cysteine--tRNA ligase (cars1.S), Xenopus laevis

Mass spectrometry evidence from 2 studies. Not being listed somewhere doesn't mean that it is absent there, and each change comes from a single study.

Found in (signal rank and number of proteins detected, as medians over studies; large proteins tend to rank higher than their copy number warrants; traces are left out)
oocytes; #2800 of 5100 (1 study)

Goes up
dexamethasone (48 h) vs not induced [Xenopus laevis A6-MCI kidney epithelial cells (inducible Multicilin)]: 2.1-fold (n=3)
dexamethasone (72 h) vs not induced [Xenopus laevis A6-MCI kidney epithelial cells (inducible Multicilin)]: 2-fold (n=3)